ADD1 Adducin 1 in Sus scrofa [F1S8P9]

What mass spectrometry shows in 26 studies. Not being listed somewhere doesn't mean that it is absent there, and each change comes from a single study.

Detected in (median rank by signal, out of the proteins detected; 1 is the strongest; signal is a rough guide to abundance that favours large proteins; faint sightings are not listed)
cerebral cortex: rank 180 of 4600 (1 study)
caudate nucleus: rank 240 of 5100 (1 study)
airway leukocytes: rank 220 of 2400 (1 study)
endometrium: rank 500 of 5100 (1 study)
glomerulus: rank 260 of 1400 (1 study)
lung: rank 580 of 4600 (1 study)
peripheral blood mononuclear cells: rank 520 of 2800 (1 study)
kidney: rank 560 of 3300 (1 study)
lung: rank 630 of 4200 (2 studies, 480 to 790)
lung lower lobe: rank 560 of 3200 (1 study)
right atrium: rank 830 of 5200 (1 study)
lung upper lobe: rank 630 of 2900 (1 study)
left atrium: rank 850 of 5200 (1 study)
right ventricle: rank 850 of 5000 (1 study)
pituitary gland: rank 980 of 6400 (1 study)
left ventricle: rank 880 of 5000 (1 study)
pancreatic ductal organoids: rank 1600 of 8300 (1 study)
duodenum: rank 1100 of 3500 (1 study)
anterior pituitary cells: rank 1600 of 6400 (1 study)
IPEC-J2 cells: rank 950 of 2000 (1 study)
heart: rank 1000 of 2400 (1 study)
pancreas: rank 1700 of 6500 (2 studies, 1200 to 2200)
distal colon: rank 1300 of 3200 (1 study)
heart: rank 930 of 1400 (1 study)
breast: rank 1200 of 2200 (1 study)
heart left ventricle: rank 1600 of 3500 (1 study)
liver: rank 2100 of 5600 (1 study)
cecum: rank 1700 of 3500 (1 study)
ileum: rank 1700 of 3300 (1 study)
longissimus dorsi muscle: rank 2300 of 5100 (1 study)
skeletal muscle: rank 1800 of 3000 (1 study)
stomach pylorus: rank 2100 of 3000 (1 study)
granulosa cells: rank 2700 of 4300 (1 study)

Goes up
360 days vs 60 days of age [backfat of Ningxiang barrow pigs]: 1.4× (n=3)

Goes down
6 months vs 0 months old, large-body Lijiang pigs [longissimus dorsi muscle of large-body Lijiang pigs]: 2.1× (n=3)
6 months vs 0 months old, small-body Lijiang pigs [longissimus dorsi muscle of small-body Lijiang pigs]: 2.3× (n=3)